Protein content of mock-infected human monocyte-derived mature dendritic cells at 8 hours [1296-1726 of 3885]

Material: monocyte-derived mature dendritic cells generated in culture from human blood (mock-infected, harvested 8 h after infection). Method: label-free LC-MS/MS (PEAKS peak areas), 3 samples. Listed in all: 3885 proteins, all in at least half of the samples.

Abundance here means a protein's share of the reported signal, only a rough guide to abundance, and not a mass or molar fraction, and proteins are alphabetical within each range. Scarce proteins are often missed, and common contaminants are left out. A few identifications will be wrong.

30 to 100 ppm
Gene	Protein
ABCF1	ATP-binding cassette sub-family F member 1
ABHD16A	Phosphatidylserine lipase ABHD16A
ACADM	Medium-chain specific acyl-CoA dehydrogenase, mitochondrial
ACBD3	Golgi resident protein GCP60
ACE	Angiotensin-converting enzyme
ACIN1	Apoptotic chromatin condensation inducer in the nucleus
ACOT13	Acyl-coenzyme A thioesterase 13
ACSF2	Medium-chain acyl-CoA ligase ACSF2, mitochondrial
ACSS2	Acetyl-coenzyme A synthetase, cytoplasmic
ACTR1B	Beta-centractin
ADA	Adenosine deaminase
ADISSP	Adipose-secreted signaling protein
ADRM1	Proteasomal ubiquitin receptor ADRM1
ADSL	Adenylosuccinate lyase
AHCYL1	S-adenosylhomocysteine hydrolase-like protein 1
AK3	GTP:AMP phosphotransferase AK3, mitochondrial
AKAP12	A-kinase anchor protein 12
AKAP13	A-kinase anchor protein 13
ALAD	Delta-aminolevulinic acid dehydratase
ALDH4A1	Delta-1-pyrroline-5-carboxylate dehydrogenase, mitochondrial
ANKRD44	Serine/threonine-protein phosphatase 6 regulatory ankyrin repeat subunit B
AP3D1	AP-3 complex subunit delta-1
AP3M1	AP-3 complex subunit mu-1
AP3S1	AP-3 complex subunit sigma-1
APPL1	DCC-interacting protein 13-alpha
ARFGAP2	ADP-ribosylation factor GTPase-activating protein 2
ARHGAP10	Rho GTPase-activating protein 10
ARHGEF6	Rho guanine nucleotide exchange factor 6
ARHGEF7	Rho guanine nucleotide exchange factor 7
ARPC5L	Actin-related protein 2/3 complex subunit 5-like protein
ASAP1	Arf-GAP with SH3 domain ANK repeat and PH domain-containing protein 1
ATG7	Ubiquitin-like modifier-activating enzyme ATG7
ATP11A	Phospholipid-transporting ATPase IH
ATP2A1	Sarcoplasmic/endoplasmic reticulum calcium ATPase 1
ATXN2L	Ataxin-2-like protein
BCL2L1	Bcl-2-like protein 1
BIN2	Bridging integrator 2
BLMH	Bleomycin hydrolase
BRCC3	Lys-63-specific deubiquitinase BRCC36
BRK1	Protein BRICK1
BROX	BRO1 domain-containing protein BROX
C11orf54	Ester hydrolase C11orf54
C17orf62	Essential for reactive oxygen species protein
CAB39	Calcium-binding protein 39
CAMK2D	Calcium/calmodulin-dependent protein kinase (CaM kinase) II delta isoform CRA_e
CARM1	Histone-arginine methyltransferase CARM1
CARS	Cysteine--tRNA ligase cytoplasmic
CASP1	Caspase
CCDC47	PAT complex subunit CCDC47
CCDC6	Coiled-coil domain-containing protein 6
CCR7	C-C chemokine receptor type 7
CD180	CD180 antigen
CD58	CD58 antigen (Lymphocyte function-associated antigen 3) isoform CRA_c
CD83	CD83 antigen
CD84	SLAM family member 5
CDC42SE2	CDC42 small effector protein 2
CDC5L	Cell division cycle 5-like protein
CDKN2AIP	CDKN2A-interacting protein
CHCHD2	Coiled-coil-helix-coiled-coil-helix domain-containing protein 2
CHMP5	Charged multivesicular body protein 5
CHP1	Calcineurin B homologous protein 1
CIAO1	Probable cytosolic iron-sulfur protein assembly protein CIAO1
CIAPIN1	Anamorsin
CIRBP	Cold-inducible RNA-binding protein
CKAP5	Cytoskeleton-associated protein 5
CLCN7	H(+)/Cl(-) exchange transporter 7
CMTM6	CKLF-like MARVEL transmembrane domain-containing protein 6
CNBP	CCHC-type zinc finger nucleic acid binding protein
CNOT1	CCR4-NOT transcription complex subunit 1
COPS5	COP9 signalosome complex subunit 5
COPS6	COP9 signalosome complex subunit 6
CPOX	Oxygen-dependent coproporphyrinogen-III oxidase, mitochondrial
CRK	Adapter molecule crk
CUL1	Cullin-1
CUTA	Protein CutA
CYB5R1	NADH-cytochrome b5 reductase 1
CYP2S1	Cytochrome P450 2S1
CYTH1	Cytohesin-1
CYTIP	Cytohesin-interacting protein
DAPP1	Dual adapter for phosphotyrosine and 3-phosphotyrosine and 3-phosphoinositide
DCTN3	Dynactin subunit 3
DCUN1D1	DCN1-like protein 1
DDRGK1	DDRGK domain-containing protein 1
DDX23	Probable ATP-dependent RNA helicase DDX23
DDX42	ATP-dependent RNA helicase DDX42
DIABLO	Diablo IAP-binding mitochondrial protein
DLGAP4	Disks large-associated protein 4
DNAJB6	DnaJ homolog subfamily B member 6
DNAJC13	DnaJ homolog subfamily C member 13
DNAJC3	DnaJ homolog subfamily C member 3
DNAJC7	DnaJ homolog subfamily C member 7
DNPEP	Aspartyl aminopeptidase
DOCK8	Dedicator of cytokinesis protein 8
DPP9	Dipeptidyl peptidase 9
DRAP1	Dr1-associated corepressor
DYNLL2	Dynein light chain 2, cytoplasmic
DYNLT1	Dynein light chain Tctex-type 1
ECHDC1	Ethylmalonyl-CoA decarboxylase
EDC4	Enhancer of mRNA-decapping protein 4
EDF1	Endothelial differentiation-related factor 1
EEF1E1	Eukaryotic translation elongation factor 1 epsilon-1
EIF1AX	Eukaryotic translation initiation factor 1A, X-chromosomal
EIF2A	Eukaryotic translation initiation factor 2A
EIF2B1	Translation initiation factor eIF2B subunit alpha
EIF4B	Eukaryotic translation initiation factor 4B
EIF4G2	Eukaryotic translation initiation factor 4 gamma 2
EIF5B	Eukaryotic translation initiation factor 5B
EMC1	ER membrane protein complex subunit 1
EML2	Echinoderm microtubule-associated protein-like 2
ENO3	Beta-enolase
ENOPH1	Enolase-phosphatase E1
ENSA	Alpha-endosulfine
EPN1	Epsin-1
EPPK1	Epiplakin
FAF2	FAS-associated factor 2
FAHD1	Oxaloacetate tautomerase FAHD1, mitochondrial
FAM162A	Protein FAM162A
FAM98B	Protein FAM98B
FARSA	Phenylalanine--tRNA ligase alpha subunit
FAT4	Protocadherin Fat 4
FCER2	Low affinity immunoglobulin epsilon Fc receptor
FGR	Tyrosine-protein kinase Fgr
FLOT2	Flotillin-2
FNTA	Protein farnesyltransferase/geranylgeranyltransferase type-1 subunit alpha
GAK	Cyclin-G-associated kinase
GALE	UDP-glucose 4-epimerase
GBE1	1 4-alpha-glucan-branching enzyme
GCLC	Glutamate--cysteine ligase catalytic subunit
GIMAP4	GTPase IMAP family member 4
GIT1	ARF GTPase-activating protein GIT1
GLA	Alpha-galactosidase A
GLRX5	Glutaredoxin-related protein 5, mitochondrial
GMIP	GEM-interacting protein
GMPPA	Mannose-1-phosphate guanylyltransferase regulatory subunit alpha
GNE	Bifunctional UDP-N-acetylglucosamine 2-epimerase/N-acetylmannosamine kinase
GNPDA1	Glucosamine-6-phosphate deaminase 1
GOLGA5	Golgin subfamily A member 5
GPD1L	Glycerol-3-phosphate dehydrogenase 1-like protein
GPNMB	Transmembrane glycoprotein NMB
GPR183	G-protein coupled receptor 183
GRAMD1A	Protein Aster-A
GRIPAP1	GRIP1-associated protein 1
GRPEL1	GrpE protein homolog 1, mitochondrial
GSDMD	Gasdermin domain containing 1 isoform CRA_d
GSTT1	Glutathione S-transferase theta-1
GTPBP1	GTP-binding protein 1
H1-0	Histone H1.0
HBS1L	HBS1-like protein
HCFC1	Host cell factor 1
HCN2	Potassium/sodium hyperpolarization-activated cyclic nucleotide-gated channel 2
HDAC2	Histone deacetylase 2
HDLBP	High density lipoprotein binding protein (Vigilin) isoform CRA_a
HEBP2	Heme-binding protein 2
HINT2	Adenosine 5'-monophosphoramidase HINT2
HLA-DMA	HLA class II histocompatibility antigen, DM alpha chain
HMGB3	High mobility group protein B3
HMOX2	Heme oxygenase 2
HMX3	Homeobox protein HMX3
HSPE1-MOB4	HSPE1-MOB4 readthrough
HVCN1	Voltage-gated hydrogen channel 1
IAH1	Isoamyl acetate-hydrolyzing esterase 1 homolog
IARS2	Isoleucine--tRNA ligase, mitochondrial
IDE	Insulin-degrading enzyme
IDH3B	Isocitrate dehydrogenase [NAD] subunit beta, mitochondrial
IDI1	Isopentenyl-diphosphate Delta-isomerase 1
IER3IP1	Immediate early response 3-interacting protein 1
IFI16	Gamma-interferon-inducible protein 16
IKBKG	NF-kappa-B essential modulator
ILVBL	2-hydroxyacyl-CoA lyase 2
INPP5D	Phosphatidylinositol 3,4,5-trisphosphate 5-phosphatase 1
IRGQ	Immunity-related GTPase family Q protein
ISCU	Iron-sulfur cluster assembly enzyme ISCU
ISG20	Interferon-stimulated gene 20 kDa protein
ISOC1	Isochorismatase domain-containing protein 1
ISOC2	Isochorismatase domain-containing protein 2
ITGA5	Integrin alpha-5
ITPA	Inosine triphosphate pyrophosphatase
KCNAB2	Voltage-gated potassium channel subunit beta-2
KIF13B	Kinesin-like protein KIF13B
KPNA1	Importin subunit alpha-5
KPNA3	Importin subunit alpha-4
KYAT3	Kynurenine--oxoglutarate transaminase 3
LAD1	Ladinin-1
LAMTOR2	Ragulator complex protein LAMTOR2
LBR	Delta(14)-sterol reductase LBR
LETM1	Mitochondrial proton/calcium exchanger protein
LIPA	Lysosomal acid lipase/cholesteryl ester hydrolase
LSM3	U6 snRNA-associated Sm-like protein LSm3
LSM6	U6 snRNA-associated Sm-like protein LSm6
LUC7L2	Putative RNA-binding protein Luc7-like 2
MAGOH	Protein mago nashi homolog
MAGT1	Dolichyl-diphosphooligosaccharide--protein glycosyltransferase subunit MAGT1
MAP2K4	Dual specificity mitogen-activated protein kinase kinase 4
MAPKAPK3	MAP kinase-activated protein kinase 3
MAST4	Microtubule-associated serine/threonine-protein kinase 4
MBNL1	Muscleblind-like protein 1
MGST3	Glutathione S-transferase 3, mitochondrial
MINK1	Misshapen-like kinase 1
MOSPD2	Motile sperm domain-containing protein 2
MPC2	Mitochondrial pyruvate carrier
MPDU1	Mannose-P-dolichol utilization defect 1 protein
MSRA	Mitochondrial peptide methionine sulfoxide reductase
MTHFD1	C-1-tetrahydrofolate synthase, cytoplasmic
MTSS1	Protein MTSS 1
MYADM	Myeloid-associated differentiation marker
MYCBP	c-Myc-binding protein
MYH6	Myosin-6
MYO1C	Unconventional myosin-Ic
MYO1E	Unconventional myosin-Ie
MYO9B	Unconventional myosin-IXb
MYOF	Myoferlin
NAA10	N-alpha-acetyltransferase 10
NAP1L4	Nucleosome assembly protein 1-like 4
NAPRT	Nicotinate phosphoribosyltransferase
NAXE	NAD(P)H-hydrate epimerase
NCBP1	Nuclear cap-binding protein subunit 1
NCF1	Neutrophil cytosol factor 1
NCF1C	Putative neutrophil cytosol factor 1C
NCLN	BOS complex subunit NCLN
NCSTN	Nicastrin
NDE1	Nuclear distribution protein nudE homolog 1
NDUFA5	NADH dehydrogenase [ubiquinone] 1 alpha subcomplex subunit 5
NDUFA8	NADH dehydrogenase [ubiquinone] 1 alpha subcomplex subunit 8
NDUFB10	NADH dehydrogenase [ubiquinone] 1 beta subcomplex subunit 10
NDUFS3	NADH dehydrogenase [ubiquinone] iron-sulfur protein 3, mitochondrial
NDUFS5	NADH dehydrogenase [ubiquinone] iron-sulfur protein 5
NDUFV1	NADH dehydrogenase [ubiquinone] flavoprotein 1, mitochondrial
NDUFV2	NADH dehydrogenase [ubiquinone] flavoprotein 2, mitochondrial
NECTIN2	Nectin-2
NEK6	Serine/threonine-protein kinase Nek6
NEK7	Serine/threonine-protein kinase Nek7
NFKBIE	NF-kappa-B inhibitor epsilon
NHERF1	Na(+)/H(+) exchange regulatory cofactor NHE-RF1
NIPSNAP3A	Protein NipSnap homolog 3A
NMI	N-myc-interactor
NOMO3	BOS complex subunit NOMO3
NPLOC4	Nuclear protein localization protein 4 homolog
NPTN	Neuroplastin
NQO1	NAD(P)H dehydrogenase [quinone] 1
NUBP1	Cytosolic Fe-S cluster assembly factor NUBP1
NUFIP2	FMR1-interacting protein NUFIP2
NUP107	Nuclear pore complex protein Nup107
NUP133	Nuclear pore complex protein Nup133
OGFR	Opioid growth factor receptor
OGT	UDP-N-acetylglucosamine--peptide N-acetylglucosaminyltransferase 110 kDa subunit
OSBP	Oxysterol-binding protein 1
OSBPL8	Oxysterol-binding protein-related protein 8
OSGEP	tRNA N6-adenosine threonylcarbamoyltransferase
PACS1	Phosphofurin acidic cluster sorting protein 1
PAIP1	Polyadenylate-binding protein-interacting protein 1
PARP4	Protein mono-ADP-ribosyltransferase PARP4
PBDC1	Protein PBDC1
PCNP	PEST proteolytic signal-containing nuclear protein
PCYT1A	Choline-phosphate cytidylyltransferase A
PDAP1	28 kDa heat- and acid-stable phosphoprotein
PDCD4	Programmed cell death protein 4
PDCD5	Programmed cell death protein 5
PDCD6	Programmed cell death protein 6
PDE12	2',5'-phosphodiesterase 12
PDXDC1	Pyridoxal-dependent decarboxylase domain-containing protein 1
PECAM1	Platelet endothelial cell adhesion molecule
PEX19	Peroxisomal biogenesis factor 19
PFDN1	Prefoldin subunit 1
PFDN5	Prefoldin subunit 5
PFDN6	Prefoldin subunit 6
PGM1	Phosphoglucomutase-1
PGP	Glycerol-3-phosphate phosphatase
PGRMC2	Membrane-associated progesterone receptor component 2
PIK3R1	Phosphatidylinositol 3-kinase regulatory subunit alpha
PITRM1	Presequence protease, mitochondrial
PKN1	Serine/threonine-protein kinase N1
PLAUR	Urokinase plasminogen activator surface receptor
PLCB2	1-phosphatidylinositol 4,5-bisphosphate phosphodiesterase beta-2
PLD3	5'-3' exonuclease PLD3
PLOD3	Multifunctional procollagen lysine hydroxylase and glycosyltransferase LH3
PLXNB2	Plexin-B2
PML	Protein PML
PPIF	Peptidyl-prolyl cis-trans isomerase F, mitochondrial
PPM1G	Protein phosphatase 1G
PPP1R12A	Protein phosphatase 1 regulatory subunit 12A
PPP1R14B	Protein phosphatase 1 regulatory subunit 14B
PPP1R2	Protein phosphatase inhibitor 2
PPP4C	Serine/threonine-protein phosphatase 4 catalytic subunit
PPP6C	Serine/threonine-protein phosphatase 6 catalytic subunit
PPP6R1	Serine/threonine-protein phosphatase 6 regulatory subunit 1
PPP6R2	Serine/threonine-protein phosphatase 6 regulatory subunit 2
PRDX4	Peroxiredoxin-4
PREB	Guanine nucleotide-exchange factor SEC12
PREX1	Phosphatidylinositol 3,4,5-trisphosphate-dependent Rac exchanger 1 protein
PRKAR2A	cAMP-dependent protein kinase type II-alpha regulatory subunit
PRKCB	Protein kinase C beta type
PRPF6	Pre-mRNA-processing factor 6
PRPS1L1	Ribose-phosphate pyrophosphokinase 3
PRPS2	Ribose-phosphate pyrophosphokinase 2
PRRC1	Protein PRRC1
PSMD4	26S proteasome non-ATPase regulatory subunit 4
PSMD5	26S proteasome non-ATPase regulatory subunit 5
PSMD7	26S proteasome non-ATPase regulatory subunit 7
PSME3	Proteasome activator complex subunit 3
PSPC1	Paraspeckle component 1
PTGES2	Prostaglandin E synthase 2
PTK2B	Protein-tyrosine kinase 2-beta
PTPN12	Tyrosine-protein phosphatase non-receptor type 12
PTPRJ	Receptor-type tyrosine-protein phosphatase eta
PVR	Poliovirus receptor
QDPR	Dihydropteridine reductase
RAB11FIP1	Rab11 family-interacting protein 1
RAB32	Ras-related protein Rab-32
RAB3GAP1	Rab3 GTPase-activating protein catalytic subunit
RAB4B	Ras-related protein Rab-4B
RAB6C	Ras-related protein Rab-6C
RAB7B	Ras-related protein Rab-7b
RABEPK	Rab9 effector protein with kelch motifs
RABGGTA	Geranylgeranyl transferase type-2 subunit alpha
RAD23A	UV excision repair protein RAD23 homolog A
RANBP2	E3 SUMO-protein ligase RanBP2
RBM39	RNA-binding protein 39
RDX	Radixin
RELA	RELA protein
RGS10	Regulator of G-protein signaling 10
RHEB	GTP-binding protein Rheb
RIPK2	Receptor-interacting serine/threonine-protein kinase 2
RP1	Oxygen-regulated protein 1
RP2	Protein XRP2
RPA1	Replication protein A 70 kDa DNA-binding subunit
RPA3	Replication protein A 14 kDa subunit
RPE	Ribulose-phosphate 3-epimerase
RPS15	40S ribosomal protein S15
RPS27L	Ribosomal protein eS27-like
RPS6KA1	Ribosomal protein S6 kinase
RRAGA	Ras-related GTP-binding protein A
RTN4	Reticulon
RUVBL2	RuvB-like 2
SAE1	SUMO-activating enzyme subunit 1
SCARB2	Lysosome membrane protein 2
SCIMP	SLP adapter and CSK-interacting membrane protein
SDF2L1	Stromal cell-derived factor 2-like protein 1
SEC11A	Signal peptidase complex catalytic subunit SEC11
SEC23B	Protein transport protein Sec23B
SEC23IP	SEC23-interacting protein
SEL1L	Protein sel-1 homolog 1
SELENOF	Selenoprotein F
SEMA7A	Semaphorin-7A
SERPINB10	Serpin B10
SF3A2	Splicing factor 3A subunit 2
SH3GL1	Endophilin-A2
SH3GLB1	Endophilin-B1
SKAP2	Src kinase-associated phosphoprotein 2
SKIC8	Superkiller complex protein 8
SLAMF7	SLAM family member 7
SLC25A20	Mitochondrial carnitine/acylcarnitine carrier protein
SLC35A4	SLC35A4 upstream open reading frame protein
SMS	Spermine synthase
SNRNP200	U5 small nuclear ribonucleoprotein 200 kDa helicase
SNRNP40	U5 small nuclear ribonucleoprotein 40 kDa protein
SNTB1	Beta-1-syntrophin
SNX11	Sorting nexin-11
SNX27	Sorting nexin-27
SORT1	Sortilin
SPAG9	C-Jun-amino-terminal kinase-interacting protein 4
SPPL2A	Signal peptide peptidase-like 2A
SPR	Sepiapterin reductase
SPTLC1	Serine palmitoyltransferase 1
SRC	Proto-oncogene tyrosine-protein kinase Src
SRP54	Signal recognition particle subunit SRP54
SRPRA	Signal recognition particle receptor subunit alpha
SRPRB	Signal recognition particle receptor subunit beta
SRRM2	Serine/arginine repetitive matrix protein 2
SRRT	Serrate RNA effector molecule homolog
SSR3	Translocon-associated protein subunit gamma
SSRP1	FACT complex subunit SSRP1
STIM1	Stromal interaction molecule 1
STK24	Serine/threonine-protein kinase 24
STOML2	Stomatin-like protein 2 mitochondrial
STX4	Syntaxin-4
STXBP3	Syntaxin-binding protein 3
SUPT16H	FACT complex subunit SPT16
SUPT6H	Transcription elongation factor SPT6
SURF4	Surfeit locus protein 4
SYPL1	Synaptophysin-like protein 1
TAF15	TATA-binding protein-associated factor 2N
TANK	TRAF family member-associated NF-kappa-B activator
TAOK3	Serine/threonine-protein kinase TAO3
TAP2	Antigen peptide transporter 2
TAX1BP3	Tax1-binding protein 3
TBL2	Transducin beta-like protein 2
TCIRG1	V-type proton ATPase 116 kDa subunit a 3
TECR	Very-long-chain enoyl-CoA reductase
THOP1	Thimet oligopeptidase
TIAL1	Nucleolysin TIAR
TKFC	Triokinase/FMN cyclase
TM9SF4	Transmembrane 9 superfamily member
TMCO1	Calcium load-activated calcium channel
TMED4	Transmembrane emp24 domain-containing protein 4
TMED5	Transmembrane emp24 domain-containing protein 5
TMX3	Protein disulfide-isomerase TMX3
TOMM70	Mitochondrial import receptor subunit TOM70
TOP1	DNA topoisomerase 1
TOR1AIP2	Torsin-1A-interacting protein 2
TPMT	Thiopurine S-methyltransferase
TRA2A	Transformer-2 protein homolog alpha
TRADD	Tumor necrosis factor receptor type 1-associated DEATH domain protein
TRAPPC3	Trafficking protein particle complex subunit 3
TRIM21	E3 ubiquitin-protein ligase TRIM21
TSFM	Elongation factor Ts, mitochondrial
TTC39B	Tetratricopeptide repeat protein 39B
TXNDC12	Thioredoxin domain-containing protein 12
UAP1L1	UDP-N-acetylhexosamine pyrophosphorylase-like protein 1
UBA2	SUMO-activating enzyme subunit 2
UBA7	Ubiquitin-like modifier-activating enzyme 7
UBE2D1	Ubiquitin-conjugating enzyme E2 D1
UBE2V2	Ubiquitin-conjugating enzyme E2 variant 2
UBE3C	Ubiquitin-protein ligase E3C
UBQLN1	Ubiquilin-1
UBQLN2	Ubiquilin-2
UCHL3	Ubiquitin carboxyl-terminal hydrolase isozyme L3
UFD1	Ubiquitin recognition factor in ER-associated degradation protein 1
UFL1	E3 UFM1-protein ligase 1
UROD	Uroporphyrinogen decarboxylase
USP15	Ubiquitin carboxyl-terminal hydrolase 15
USP8	Ubiquitin carboxyl-terminal hydrolase 8
VBP1	Prefoldin subunit 3
VDAC1	Non-selective voltage-gated ion channel VDAC1
VPS11	Vacuolar protein sorting-associated protein 11 homolog
VPS18	Vacuolar protein sorting-associated protein 18 homolog
VPS4A	Vacuolar protein sorting-associated protein 4A
WBP2	WW domain-binding protein 2
WDFY1	WD repeat and FYVE domain-containing protein 1
WIPI2	WD repeat domain phosphoinositide-interacting protein 2
ZC3H18	Zinc finger CCCH domain-containing protein 18
ZNF598	E3 ubiquitin-protein ligase ZNF598